# Syt1, Synaptotagmin-1, Mus musculus

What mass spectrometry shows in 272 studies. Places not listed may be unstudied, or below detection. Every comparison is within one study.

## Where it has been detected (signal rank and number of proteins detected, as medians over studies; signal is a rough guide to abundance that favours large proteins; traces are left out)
- prefrontal cortex; no. 58 of 5600 (4 studies, 38 to 160)
- neural retina; no. 86 of 6200 (2 studies, 74 to 97)
- hippocampus; no. 72 of 4000 (48 studies, middle half 51 to 99)
- thalamus; no. 87 of 5200 (2 studies, 83 to 91)
- frontal cortex; no. 81 of 4200 (3 studies, 20 to 140)
- mixed forebrain culture; no. 73 of 3300 (1 study)
- cerebral cortex; no. 85 of 4400 (16 studies, middle half 72 to 110)
- striatum; no. 90 of 4700 (11 studies, middle half 78 to 140)
- hippocampal neurons; no. 120 of 7300 (2 studies, 91 to 140)
- motor cortex; no. 66 of 2100 (1 study)
- corpus callosum; no. 110 of 5100 (2 studies, 55 to 160)
- cultured hippocampal neurons; no. 100 of 4400 (1 study)
- hippocampal graft (Homo sapiens with Mus musculus); no. 130 of 7600 (1 study)
- cone photoreceptors; no. 52 of 1100 (1 study)
- retina; no. 98 of 3800 (14 studies, middle half 86 to 110)
- brain; no. 110 of 4300 (45 studies, middle half 64 to 190)
- rod photoreceptors; no. 53 of 1100 (1 study)
- olfactory bulb; no. 100 of 3600 (3 studies, 21 to 560)
- nucleus accumbens; no. 70 of 1700 (4 studies, 55 to 82)
- cortex; no. 90 of 2500 (5 studies, 60 to 120)
- caudate putamen; no. 70 of 1500 (1 study)
- hippocampal CA pyramidal cell layer; no. 110 of 3800 (1 study)
- ventral tegmental area; no. 130 of 3200 (1 study)
- forebrain; no. 170 of 4700 (2 studies, 82 to 250)
- dentate gyrus granule cell layer; no. 170 of 3700 (1 study)
- hypothalamus; no. 170 of 3600 (8 studies, middle half 140 to 300)
- medial prefrontal cortex; no. 140 of 2400 (1 study)
- ventral mesencephalon; no. 120 of 1500 (1 study)
- primary neurons; no. 240 of 5000 (2 studies, 120 to 370)
- medial forebrain bundle; no. 130 of 1500 (1 study)
- cortico-hippocampal neurons; no. 240 of 3800 (1 study)
- dentate gyrus; no. 250 of 3800 (2 studies, 68 to 440)
- circle of Willis; no. 270 of 4000 (1 study)
- brainstem; no. 310 of 5000 (2 studies, 290 to 330)
- cerebellum; no. 270 of 3600 (11 studies, middle half 200 to 320)
- midbrain; no. 360 of 5100 (1 study)
- hippocampal slice culture; no. 220 of 1800 (1 study)
- cortical neurons; no. 370 of 4800 (8 studies, middle half 220 to 710)
- Purkinje cells; no. 280 of 2600 (1 study)
- spinal cord; no. 570 of 3300 (6 studies, 360 to 820)
- suprachiasmatic nucleus; no. 440 of 1500 (1 study)
- forebrain excitatory neurons; no. 800 of 4700 (1 study)
- cortical cultures (Mus musculus with Human alphaherpesvirus 1); no. 890 of 4100 (1 study)
- cortical cultures; no. 980 of 4200 (1 study)
- cerebrospinal fluid; no. 570 of 1300 (2 studies, 130 to 1000)
- cortical neurons (Mus musculus with West Nile virus); no. 1300 of 4800 (1 study)
- cerebral microvessels; no. 940 of 2300 (1 study)
- tendon; no. 1200 of 3600 (1 study)
- muscle-tendon junction; no. 1200 of 3400 (1 study)
- cortical GFP-negative cells; no. 1300 of 3900 (2 studies, 320 to 2200)
- Neuro-2a cells; no. 1500 of 5200 (2 studies, 1200 to 1900)
- inhibitory forebrain neurons; no. 1300 of 3800 (1 study)
- astrocytes; no. 1800 of 6200 (1 study)
- small intestine; no. 2300 of 6900 (1 study)
- microglia; no. 2200 of 6000 (7 studies, 1300 to 4800)
- brain endothelial cells; no. 2200 of 5500 (3 studies, 1400 to 3800)
- colon; no. 2900 of 8800 (3 studies, 2700 to 4500)
- jejunum; no. 2800 of 7600 (2 studies, 1600 to 4000)
- quadriceps muscle; no. 2200 of 4000 (1 study)
- embryo head; no. 3000 of 7400 (1 study)
- heart left ventricle; no. 2800 of 5100 (2 studies, 2700 to 2800)
- brown adipose tissue; no. 3100 of 6000 (4 studies, 2300 to 5500)
- embryonic cerebral cortex; no. 3200 of 6200 (2 studies, 2700 to 3700)
- stomach; no. 3600 of 7700 (3 studies, 3200 to 4100)
- large intestine; no. 3600 of 7300 (1 study)
- skeletal muscle; no. 3400 of 5900 (2 studies, 1100 to 5600)
- intestine; no. 4200 of 8000 (1 study)
- NSC-34 cells; no. 3800 of 6300 (1 study)
- thoracic aorta; no. 4600 of 7900 (1 study)
- pancreatic islets; no. 4800 of 8500 (2 studies, 4600 to 4900)
- MIN6 cells; no. 5100 of 8300 (1 study)

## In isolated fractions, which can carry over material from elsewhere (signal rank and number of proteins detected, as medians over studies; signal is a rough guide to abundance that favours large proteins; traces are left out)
- brain, synaptic vesicles; no. 15 of 3100 (1 study)
- forebrain, integral membranes; no. 19 of 1900 (1 study)
- hippocampus, FACS-sorted mossy fiber synaptosomes; no. 26 of 2400 (1 study)
- cerebral cortex, synaptic membranes; no. 19 of 1100 (1 study)
- brain, synaptoneurosomes; no. 37 of 4300 (1 study)
- hippocampus, P2 membrane fraction; no. 34 of 2900 (1 study)
- brain, membranes; no. 40 of 3900 (3 studies, 26 to 53)
- cerebral cortex, synaptoneurosomes; no. 48 of 5500 (2 studies)
- brain, synaptosomes; no. 28 of 1800 (1 study)
- striatum, synaptic membranes; no. 39 of 2700 (2 studies, 38 to 40)
- retina, membranes; no. 39 of 2600 (2 studies, 23 to 55)
- striatum, synaptosomes; no. 51 of 4300 (2 studies, 27 to 75)
- cerebral cortex, cytosol; no. 81 of 8200 (1 study)
- striatum synaptosomes, synaptosomes; no. 47 of 2500 (1 study)
- hippocampus, cytosol; no. 88 of 7800 (1 study)
- synaptosomes; no. 50 of 2300 (2 studies, 50 to 51)
- prefrontal cortex, synaptic membranes; no. 59 of 3100 (1 study)
- brain, extracellular vesicles; no. 39 of 1300 (5 studies, 20 to 170)
- hippocampus, synaptosomes; no. 70 of 3900 (6 studies, 38 to 140)
- cerebral cortex, synaptosomes; no. 89 of 6400 (2 studies, 41 to 140)
- hippocampus, synaptic membranes; no. 68 of 2900 (1 study)
- cerebral cortex, synaptic fraction; no. 52 of 1700 (1 study)
- cortical neuron neurites, neurites; no. 91 of 4500 (1 study)
- striatum, extracellular vesicles; no. 41 of 790 (1 study)
- brain, amyloid plaques; no. 37 of 610 (1 study)
- striatum, crude synaptosomes; no. 51 of 830 (1 study)
- brain, RNA-bound proteins (XRNAX); no. 54 of 670 (1 study)
- brain, mitochondria; no. 100 of 2400 (3 studies, 97 to 200)
- cerebellar neurons, axons; no. 73 of 1100 (1 study)
- cortical neurons, axons; no. 89 of 1100 (1 study)
- striatum, synaptic mitochondria; no. 91 of 1000 (1 study)
- cortical neuron soma, soma; no. 240 of 5800 (1 study)
- hippocampus, plaque penumbra 1; no. 62 of 360 (1 study)
- hippocampus, autophagic vesicles; no. 150 of 1800 (1 study)
- hippocampus, plaque penumbra 2; no. 80 of 440 (1 study)
- cerebellum, synaptic membranes; no. 220 of 3000 (1 study)
- hippocampus, soluble fraction; no. 170 of 1500 (1 study)
- retina outer nuclear layer, outer nuclear layer; no. 260 of 3200 (1 study)
- cortical neurons, membranes; no. 210 of 1900 (1 study)
- brain, myelin; no. 180 of 1300 (2 studies, 160 to 190)
- inferior colliculus, synaptosome-enriched P2 fraction; no. 480 of 4700 (1 study)
- brain and spinal cord, myelin; no. 480 of 4400 (1 study)
- brain microvessels, microvascular fragments; no. 770 of 9100 (1 study)
- retina photoreceptor segments, photoreceptor segments; no. 810 of 3000 (1 study)
- brain, nucleus; no. 870 of 3100 (1 study)
- frontal cortex, synaptosomes; no. 890 of 3000 (1 study)

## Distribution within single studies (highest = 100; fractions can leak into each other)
- telencephalon 100, cerebellum 60, skeletal muscle 48, heart 47, down to spleen 31
- brain 100, kidney 6, liver 5
- microglia 100
- hippocampus 100, cerebral cortex 94, cerebellum 45
- brain 100, liver 8, kidney 7
- brain 100, large intestine 2, stomach 2, heart 1, down to subcutaneous white adipose tissue 1
- frontal cortex 100, hippocampus 99, striatum 86, olfactory bulb 83, down to cerebellum 45

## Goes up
- brain of C57BL/6J mice | 4 weeks vs 1 week of age | 3.9x (n=9)
- hippocampus of mice | Nrf2 knockout vs wild type | 1.6x (n=6)
- hypothalamus of male diet-induced obese C57BL/6J mice | GLP-1RA vs vehicle | 1.9x (n=5)
- CD11b-positive microglia isolated from cerebrum of mice | APP NL-G-F knock-in vs wild type, 12 months old | 3.2x (n=3)
- neocortex lysate of CD-1 mice | E15.5 vs E14 | 15x (n=3)
- neocortex lysate of CD-1 mice | P0 vs E17 | 1.9x (n=3)
- polysome fraction from neocortex of CD-1 mice | E17 vs E15.5 | 1.6x (n=3)
- sciatic nerve of 4-week-old male mice | spared nerve injury vs sham surgery, 7 days after | 1.7x (n=6)

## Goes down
- brain of mice | aged vs postnatal day 25 | 1.7x (n=3)
- interscapular brown adipose tissue of mice | high-fat diet vs normal chow diet | 1.8x (n=4)
- duodenum of adult MCPT5WT x ST2f/f littermate control mice | Hpb infection (day 14) vs naive, in control mice | 2.2x (n=4)
- heart tissue of mice | heterozygous Chchd10 mutant knock-in vs wild type | 1.3x (n=4)
- liver of mice | high-fat diet vs normal chow diet | 1.6x (n=8)
- mouse MIN6 pancreatic beta-cells | Tmed6 knockdown vs control | 1.7x (n=4)
- YFP-high sorted Purkinje neurons of mice | Mfn2 knockout vs control, at 8 weeks | 1.9x (n=3)
- right ventricle of mice | Pkp2 conditional knockout vs control | 1.6x (n=5)

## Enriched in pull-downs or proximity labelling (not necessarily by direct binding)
- streptavidin pull-downs from medial forebrain bundle of adult mice with APEX2 expressed in dopaminergic neurons | APEX2 labeling vs APEX2-negative control | 2.4x (n=4)
- streptavidin pull-downs from striatum of adult mice with APEX2 expressed in dopaminergic neurons | APEX2 labeling vs APEX2-negative control | 13x (n=4)

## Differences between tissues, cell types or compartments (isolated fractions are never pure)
- Mus musculus brain | MDVs vs parental mitochondria, PINK1 wild-type | 16x lower (n=3)
- Mus musculus brain | MDVs vs parental mitochondria, PINK1 knockout | 9.3x lower (n=3)
- Mus musculus | isolated brain endothelial cells vs full brain tissue | 37x lower (n=4)
- Mus musculus synaptic membranes | cerebellum vs hippocampus, males | 1.9x lower (n=4)
- Mus musculus | cerebellum vs frontal cortex | 2.3x lower (n=8)
- Mus musculus | cTECs vs mTECs | 4x lower (n=3)
- Mus musculus | kidney vs brain | 16x lower (n=2)
- Mus musculus | kidney vs brain | 15x lower (n=2)
- Mus musculus | liver vs brain | 19x lower (n=2)
- Mus musculus | liver vs brain | 13x lower (n=2)
- Mus musculus | outer nuclear layer vs photoreceptor segments, in control mice | 3.4x higher (n=6)
- Mus musculus | telencephalon vs cerebellum | 1.6x higher (n=4)

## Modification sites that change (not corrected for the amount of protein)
- T112 phosphorylation (P46096): hippocampus of 4-week-old mice | TrkC D240A;D242A knock-in vs wild type | 1.5x higher (n=4)